Homo sapiens FIS1 – Mitochondrial fission 1 protein [Q9Y3D6] (entries 1 to 289 of 867)

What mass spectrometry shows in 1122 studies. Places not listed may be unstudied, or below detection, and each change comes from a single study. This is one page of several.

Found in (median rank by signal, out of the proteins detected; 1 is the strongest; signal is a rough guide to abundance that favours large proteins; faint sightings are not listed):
* bile duct [#130 of 4600 (1 study)]
* bone marrow mesenchymal progenitor cells [#140 of 3500 (1 study)]
* circulating osteoprogenitor cells [#160 of 2900 (1 study)]
* epidermis of skin equivalent [#190 of 3700 (1 study)]
* Huh7 cells (Homo sapiens with Dengue virus) [#180 of 1800 (1 study)]
* germinal vesicle oocytes [#370 of 6000 (1 study)]
* left ventricle myocardium [#250 of 2700 (3 studies, 190 to 410)]
* 2-cell embryo [#400 of 6100 (1 study)]
* right ventricle myocardium [#280 of 2600 (1 study)]
* adipose-derived stem cells [#320 of 3100 (1 study)]
* Flp-In T-REx 293 cells [#580 of 8300 (1 study)]
* adrenal gland [#540 of 6300 (3 studies, 440 to 960)]
* right atrial appendage [#430 of 3900 (1 study)]
* soleus muscle [#530 of 5800 (1 study)]
* Huh7 cells (Homo sapiens with Zika virus) [#320 of 1800 (1 study)]
* interventricular septum [#550 of 5400 (1 study)]
* OVSAHO cells [#530 of 5000 (1 study)]
* SK-N-BE(2)-C cells [#530 of 4700 (1 study)]
* LX-2 cells [#660 of 7300 (2 studies, 480 to 840)]
* left ventricle [#550 of 5000 (5 studies, 400 to 840)]
* KURAMOCHI cells [#560 of 5100 (1 study)]
* imBMEP-A cells [#480 of 3500 (1 study)]
* hepatocyte-like cells [#470 of 3300 (1 study)]
* mobilized peripheral blood CD34+ cells [#750 of 8300 (1 study)]
* iPSC-derived endothelial cells [#680 of 6700 (1 study)]
* EBC-1 cells [#590 of 5000 (2 studies, 320 to 870)]
* heart [#440 of 2800 (5 studies, 300 to 1400)]
* bone marrow reticulocytes [#360 of 1700 (1 study)]
* patient-derived glioblastoma cells [#590 of 4100 (1 study)]
* lung microvascular endothelial cells [#650 of 4600 (1 study)]
* left atrium [#720 of 5300 (1 study)]
* iPSC-derived midbrain dopaminergic neurons [#820 of 6800 (2 studies, 650 to 980)]
* high-grade glioma [#580 of 3500 (2 studies, 340 to 820)]
* microglia [#850 of 7200 (1 study)]
* AMO-1 cells [#720 of 5300 (1 study)]
* blastocyst [#760 of 5800 (1 study)]
* hepatic progenitor cells [#590 of 3400 (1 study)]
* leukemic stem/progenitor cells [#920 of 7800 (1 study)]
* SW1463 cells [#1000 of 8600 (1 study)]
* SW480 cells [#970 of 7900 (5 studies, 330 to 4100)]
* Merkel cell carcinoma xenograft tumor (Homo sapiens with Mus musculus) [#1100 of 11000 (1 study)]
* LGG275 astrocytoma cells [#810 of 5300 (1 study)]
* intrahepatic cholangiocarcinoma cell lines [#580 of 2700 (1 study)]
* Huh7 cells (Homo sapiens with Poliovirus) [#480 of 1800 (1 study)]
* amnion [#520 of 2100 (1 study)]
* prostate cancer organoids [#960 of 7100 (1 study)]
* glioblastoma primary cells [#650 of 3200 (1 study)]
* skin organoid epidermis [#980 of 7100 (1 study)]
* SK-MEL-2 cells [#950 of 6600 (1 study)]
* MCF-7 cells [#800 of 4600 (32 studies, middle half 560 to 1600)]
* cardiac endothelial cells [#1100 of 8400 (1 study)]
* liver metastasis [#1000 of 7000 (1 study)]
* amniotic fluid cells [#640 of 2700 (1 study)]
* prostate [#840 of 4700 (2 studies, 740 to 940)]
* jejunal mucosa [#1000 of 6400 (1 study)]
* H441 cells [#1100 of 7600 (3 studies, 660 to 1400)]
* blood outgrowth endothelial cells [#1200 of 8300 (1 study)]
* differentiated neural progenitor cells [#990 of 5900 (1 study)]
* primary hepatocytes [#900 of 4900 (3 studies, 230 to 960)]
* 22Rv1 cells [#930 of 5200 (7 studies, 220 to 1500)]
* jejunal enterocytes [#1000 of 6200 (1 study)]
* SaOS-2 cells [#950 of 5400 (2 studies, 330 to 1600)]
* liver endothelial cells [#1200 of 8400 (1 study)]
* kidney endothelial cells [#1200 of 8500 (1 study)]
* colon goblet cells [#1100 of 6800 (1 study)]
* substantia nigra [#920 of 4800 (3 studies, 420 to 1800)]
* lung endothelial cells [#1200 of 8500 (1 study)]
* cardiac organoids [#970 of 5200 (2 studies, 680 to 1200)]
* occipital cortex [#820 of 3800 (1 study)]
* cancer-associated fibroblasts [#1100 of 6400 (1 study)]
* heart left ventricle [#740 of 3100 (5 studies, 490 to 890)]
* NUGC-4 cells [#650 of 2300 (1 study)]
* RD cells [#1200 of 7700 (2 studies, 930 to 1500)]
* glioblastoma cells [#970 of 5000 (6 studies, 560 to 2600)]
* OVCAR-3 cells [#1300 of 8700 (2 studies, 1200 to 1300)]
* iPSC-derived dopaminergic neurons [#1300 of 8800 (1 study)]
* HepaRG cells [#660 of 2200 (3 studies, 440 to 740)]
* LN-18 cells [#660 of 2300 (1 study)]
* iPSC-derived cardiomyocytes [#1100 of 6000 (7 studies, 850 to 2900)]
* brain endothelial cells [#1300 of 8500 (1 study)]
* teratoma [#820 of 3400 (1 study)]
* hepatocyte spheroids [#800 of 3200 (3 studies, 650 to 1400)]
* HEK293A cells [#950 of 4400 (1 study)]
* aortic endothelial cells [#1100 of 6100 (2 studies, 1100 to 1200)]
* hematopoietic stem cells [#870 of 3500 (1 study)]
* memory T cells [#1100 of 5500 (1 study)]
* articular chondrocytes [#1300 of 7200 (1 study)]
* MOLM-13 cells [#1100 of 5800 (3 studies, 750 to 3300)]
* frontal lobe [#820 of 3000 (1 study)]
* pheochromocytoma cells [#900 of 3600 (1 study)]
* jejunal enteroids [#1200 of 6700 (1 study)]
* intestinal organoid monolayers (Homo sapiens with microbial community) [#1200 of 6300 (1 study)]
* nasal epithelium ALI culture [#1000 of 4300 (1 study)]
* iPSC-derived neurons [#1300 of 6900 (5 studies, 800 to 3200)]
* liver [#1100 of 4800 (16 studies, middle half 650 to 1200)]
* nasal epithelium ALI culture (Homo sapiens with Severe acute respiratory syndrome coronavirus 2) [#1000 of 4300 (1 study)]
* kidney cortex [#1000 of 4600 (2 studies, 950 to 1100)]
* skeletal muscle myotubes [#900 of 3400 (2 studies, 850 to 950)]
* right atrium [#1100 of 5200 (2 studies, 620 to 1600)]
* N/TERT-1 keratinocytes [#1300 of 6900 (1 study)]
* tumor-associated macrophages [#1100 of 4700 (2 studies, 970 to 1200)]
* telencephalic organoids [#1200 of 5900 (1 study)]
* liver sinusoidal endothelial cells [#1300 of 6800 (1 study)]
* parietal cortex [#950 of 3700 (1 study)]
* LNCaP cells [#1200 of 6100 (6 studies, 720 to 1600)]
* exocrine pancreas [#1200 of 5800 (2 studies, 660 to 1700)]
* mature monocyte-derived dendritic cells (Homo sapiens with human herpesvirus 2) [#970 of 3800 (1 study)]
* PeTa cells [#960 of 3700 (1 study)]
* craniopharyngioma [#960 of 3600 (1 study)]
* cerebellar cortex [#620 of 1500 (1 study)]
* peripheral blood mononuclear cells [#1200 of 5900 (3 studies, 1100 to 1600)]
* lymph node perfusate [#620 of 1500 (1 study)]
* myotubes [#980 of 3700 (2 studies, 540 to 1400)]
* white matter [#730 of 2000 (6 studies, 300 to 1800)]
* proximal tubular epithelial cells [#1300 of 6400 (1 study)]
* naive T cells [#1200 of 5400 (1 study)]
* hepatocytes [#970 of 3500 (7 studies, 660 to 1000)]
* muscle-tendon tissue [#900 of 3000 (1 study)]
* amygdala [#680 of 1700 (1 study)]
* iPSC-derived astrocytes (Homo sapiens with JC polyomavirus) [#1400 of 7600 (1 study)]
* kidney [#900 of 3000 (7 studies, 410 to 3800)]
* chorionic villus [#430 of 680 (1 study)]
* OV231 cells [#1400 of 7200 (1 study)]
* transplanted colon organoids [#1100 of 4700 (1 study)]
* SK-N-BE(2) cells [#1400 of 6600 (2 studies, 460 to 2200)]
* patient-derived tumoroids [#1400 of 6600 (1 study)]
* brain [#1100 of 4500 (4 studies, 680 to 1300)]
* SH-SY5Y cells [#1400 of 7100 (15 studies, middle half 1100 to 2000)]
* PEO1 cells [#1300 of 6300 (1 study)]
* organotypic epidermis [#1400 of 6700 (1 study)]
* bone marrow [#1000 of 3800 (2 studies, 980 to 1100)]
* monocyte-derived mature dendritic cells (Homo sapiens with Human alphaherpesvirus 2) [#1100 of 3900 (1 study)]
* MRC-5 cells [#1200 of 4700 (2 studies, 640 to 1700)]
* rectal cancer [#1100 of 4000 (1 study)]
* frontal cortex [#1000 of 3700 (5 studies, 800 to 2000)]
* myocardium [#910 of 2800 (1 study)]
* MV4-11 cells [#1400 of 6300 (6 studies, 1000 to 2600)]
* NCI-H2030 cells [#1300 of 5600 (2 studies, 1200 to 1400)]
* H1975 cells [#950 of 3000 (1 study)]
* BE(2)-C cells [#1300 of 5400 (2 studies, 1200 to 1400)]
* mitral valve [#940 of 3000 (1 study)]
* HT-29 cells [#1500 of 7500 (5 studies, 630 to 2900)]
* sperm [#1200 of 4500 (6 studies, 590 to 3300)]
* epidermis [#750 of 1900 (1 study)]
* colorectal cancer organoids [#1400 of 6300 (2 studies, 830 to 1900)]
* HBLAK cells [#860 of 2400 (1 study)]
* HUVEC [#1400 of 6300 (6 studies, 580 to 2200)]
* endothelial colony forming cells [#1600 of 8300 (1 study)]
* breast [#1300 of 5900 (3 studies, 1200 to 2600)]
* ovary [#1100 of 3600 (2 studies, 940 to 1200)]
* medulla oblongata [#960 of 2900 (1 study)]
* femoral artery [#1100 of 3600 (1 study)]
* dermal fibroblasts [#1400 of 5800 (7 studies, 620 to 2600)]
* urinary bladder [#1200 of 4600 (1 study)]
* diffuse intrinsic pontine glioma cells [#910 of 2600 (1 study)]
* VCaP cells [#1400 of 6300 (2 studies, 610 to 2200)]
* bone marrow mesenchymal stem cells [#960 of 2900 (2 studies, 550 to 1400)]
* skeletal muscle fibers [#860 of 2300 (6 studies, 510 to 1200)]
* MCF10A cells [#1400 of 5600 (9 studies, middle half 1300 to 2200)]
* brain organoids (Homo sapiens with Oropouche virus) [#1300 of 5200 (1 study)]
* pancreatic tumor [#1600 of 8200 (2 studies, 1200 to 2100)]
* NCI-H1975 cells [#1600 of 7900 (1 study)]
* hCMEC/D3 cells [#1300 of 5500 (2 studies, 1300 to 1400)]
* neutrophils [#1100 of 3800 (2 studies, 870 to 1400)]
* hepatic stellate cells [#1500 of 6400 (1 study)]
* JeKo-1 cells [#1400 of 5500 (1 study)]
* brown adipocytes [#1000 of 3100 (1 study)]
* platelets [#1100 of 3500 (3 studies, 1100 to 1900)]
* skeletal muscle [#860 of 2200 (15 studies, middle half 530 to 1000)]
* cancer cell lines [#1500 of 6600 (1 study)]
* HMC3 cells [#1700 of 8100 (2 studies, 1100 to 2200)]
* colon [#1100 of 3500 (6 studies, 1000 to 2200)]
* umbilical vein endothelial cells [#1400 of 5400 (3 studies, 620 to 1400)]
* HEL cells [#1400 of 5500 (1 study)]
* cholangiocytes [#1600 of 7500 (1 study)]
* infrarenal aorta [#900 of 2300 (1 study)]
* lymph node [#840 of 2000 (1 study)]
* WM239A cells [#1600 of 7200 (1 study)]
* chronic lymphocytic leukemia cells [#1200 of 3800 (3 studies, 1100 to 1600)]
* AsPC-1 cells [#1200 of 4000 (3 studies, 1000 to 3100)]
* MDA-MB-415 cells [#1200 of 4000 (1 study)]
* intestinal epithelial cell monolayers [#1400 of 5500 (1 study)]
* coronary artery endothelial cells [#1200 of 3900 (4 studies, 500 to 1500)]
* cartilage chondrocytes [#1100 of 3100 (1 study)]
* CD4+ T cells [#1700 of 7700 (3 studies, 1300 to 2900)]
* DAOY cells [#1500 of 5900 (2 studies, 800 to 2200)]
* IMR-32 cells [#1100 of 3200 (1 study)]
* Huh-7 Lunet cells [#1000 of 2700 (1 study)]
* aortic valve [#1200 of 3800 (1 study)]
* adipose tissue mast cells [#1100 of 3000 (1 study)]
* cultured cancer cells [#1800 of 8300 (1 study)]
* HFF-1 cells (Homo sapiens with Human betaherpesvirus 5) [#1400 of 5100 (1 study)]
* Huh7 xenograft tumor (Homo sapiens with Mus musculus) [#1300 of 4400 (1 study)]
* cerebellum [#1200 of 3700 (4 studies, 900 to 1900)]
* OCI-AML3 cells [#1300 of 4300 (3 studies, 800 to 2600)]
* cerebral cortex [#1500 of 5500 (5 studies, 1200 to 4300)]
* ChiPS4 cells [#1200 of 3900 (1 study)]
* myospheres [#990 of 2500 (1 study)]
* brainstem [#1300 of 4000 (1 study)]
* iPSC-derived cardiomyocyte differentiation culture [#1300 of 4400 (1 study)]
* RH36 cells [#1300 of 4300 (1 study)]
* fibroblasts [#1400 of 4700 (4 studies, 1200 to 3200)]
* MKN45 cells [#1000 of 2400 (1 study)]
* Ewing sarcoma xenograft tumors (Homo sapiens with Mus musculus) [#1500 of 5600 (1 study)]
* exocrine pancreas parenchyma [#1000 of 2500 (1 study)]
* thyroid [#920 of 2000 (2 studies, 870 to 960)]
* temporal cortex [#1400 of 4800 (2 studies)]
* neuroblastoma cells [#1100 of 2700 (2 studies, 550 to 1600)]
* synovial fibroblasts [#1300 of 4100 (2 studies, 580 to 2000)]
* monocyte-derived mature dendritic cells (Homo sapiens with Human alphaherpesvirus 1) [#1300 of 3900 (1 study)]
* peripheral blood leukemia cells [#1500 of 5600 (3 studies, 1300 to 1800)]
* bone marrow mesenchymal stromal cells [#1400 of 4800 (2 studies, 1100 to 1800)]
* H4 neuroglioma cells [#1200 of 3500 (1 study)]
* monocyte-derived mature dendritic cells [#1300 of 3900 (1 study)]
* stratum corneum [#1200 of 3500 (1 study)]
* internal thoracic artery endothelial cells [#1100 of 3000 (1 study)]
* esophagus [#1200 of 3400 (3 studies, 1200 to 2400)]
* colorectal tumor [#1300 of 4000 (5 studies, 1000 to 1800)]
* retinal pigment epithelium [#1800 of 7100 (1 study)]
* anterior lens capsule [#1500 of 5500 (1 study)]
* endometrium [#1300 of 4000 (1 study)]
* ovarian tumor [#1800 of 7300 (3 studies, 990 to 1900)]
* colon mucosa [#1300 of 4000 (2 studies, 1300 to 1400)]
* pluripotent stem cells [#1600 of 5600 (1 study)]
* carotid atherosclerotic plaque [#1200 of 3000 (2 studies, 1000 to 1300)]
* enteroids [#1700 of 6300 (1 study)]
* IMR-90 cells [#1800 of 7500 (1 study)]
* type 1 skeletal muscle fibers [#920 of 1900 (1 study)]
* SCC-25 cells [#1200 of 3300 (1 study)]
* A375 cells [#1600 of 5800 (13 studies, middle half 1300 to 1900)]
* CaOV3 cells [#1500 of 5000 (1 study)]
* gingival fibroblasts (Homo sapiens with Human alphaherpesvirus 1) [#1500 of 5200 (1 study)]
* skin mast cells [#1200 of 2900 (1 study)]
* AGS cells [#1600 of 5300 (3 studies, 1500 to 1600)]
* T24 cells [#1900 of 7700 (2 studies, 1200 to 2500)]
* skin fibroblasts [#1400 of 4400 (7 studies, 750 to 6200)]
* skin tumor [#1700 of 6500 (1 study)]
* MEG-01 cells [#1800 of 7300 (2 studies, 1600 to 2100)]
* glomerulus [#920 of 1800 (4 studies, 680 to 980)]
* prefrontal cortex [#870 of 1600 (3 studies, 780 to 2500)]
* head and neck squamous cell carcinoma tumor [#2100 of 9200 (1 study)]
* BT-474 cells [#1600 of 5800 (4 studies, 1300 to 2400)]
* OE19 cells [#1200 of 3200 (1 study)]
* monocyte-derived macrophages [#1600 of 5700 (7 studies, 1400 to 2000)]
* PSN1 cells [#2000 of 8900 (1 study)]
* breast tumor [#1300 of 3700 (6 studies, 620 to 2100)]
* MCF7-TR cells [#1200 of 3100 (1 study)]
* pancreatic neuroendocrine neoplasm [#1800 of 7000 (1 study)]
* peripheral blood AML blasts [#1600 of 5500 (1 study)]
* cardiac fibroblasts [#1200 of 3200 (2 studies, 1000 to 1500)]
* SK-N-SH cells (Homo sapiens with West Nile virus) [#1200 of 3200 (1 study)]
* pancreas [#1500 of 4400 (4 studies, 790 to 1700)]
* brain microvascular endothelial cells [#1500 of 4900 (5 studies, 1100 to 1700)]
* T-ALL cells [#1900 of 7500 (1 study)]
* BT40 cells [#1500 of 4600 (1 study)]
* AML cells [#1700 of 6000 (3 studies, 1000 to 1800)]
* PC-3 cells [#1800 of 6600 (8 studies, middle half 1600 to 2400)]
* bronchoalveolar lavage fluid [#1300 of 3200 (2 studies, 1000 to 1500)]
* epiretinal membrane [#760 of 1200 (1 study)]
* MRC-5 cells (Homo sapiens with Simian adenovirus Y25 with Severe acute respiratory syndrome coronavirus 2) [#1700 of 5900 (1 study)]
* melanoma [#1900 of 7300 (3 studies, 1300 to 3100)]
* Tig120 fibroblasts [#1300 of 3500 (1 study)]
* pericytes [#1800 of 6500 (1 study)]
* HFF-1 cells [#1500 of 4700 (4 studies, 1300 to 2100)]
* iPSC-derived microglia [#1800 of 6500 (3 studies, 390 to 3000)]
* CD3+ T cells [#1300 of 3100 (1 study)]
* pancreatic islets [#1500 of 4700 (3 studies, 1500 to 1800)]
* BJ fibroblasts [#1100 of 2500 (1 study)]
* MelJuSo cells [#1600 of 5000 (2 studies, 1200 to 2000)]
* RPE1 cells [#1400 of 3800 (4 studies, 700 to 2300)]
* stem cell-derived cardiomyocyte aggregates [#1400 of 4000 (1 study)]
* olfactory bulb [#1300 of 3000 (2 studies, 1200 to 1400)]
* subcutaneous adipose tissue [#1100 of 2200 (3 studies, 680 to 1300)]
* neurons [#1800 of 5800 (1 study)]
* SK-N-SH cells [#1300 of 3300 (1 study)]
* endometrial stromal cells [#830 of 1300 (1 study)]
* cortical neurons [#1100 of 2200 (1 study)]
* SK-MEL-239 cells [#1600 of 4700 (1 study)]
* pancreatic cancer cells [#2000 of 7000 (2 studies, 1200 to 2700)]
* HMEC-1 cells [#1300 of 3300 (1 study)]
* RCC4 cells [#1900 of 6300 (1 study)]
* air-liquid interface bronchial epithelial cultures (Homo sapiens with Rhinovirus C) [#1000 of 1900 (1 study)]
* iPSC-derived macrophages [#1700 of 5300 (3 studies, 680 to 1700)]
* keratinocytes [#1500 of 4200 (5 studies, 1300 to 2800)]
* H292 cells [#960 of 1700 (1 study)]
* MDA-MB-436 cells [#960 of 1600 (1 study)]
* H1299 cells [#2000 of 7300 (3 studies, 1200 to 2300)]
* induced pluripotent stem cells [#2100 of 7500 (14 studies, middle half 1600 to 3200)]
* H460 cells [#1300 of 3000 (1 study)]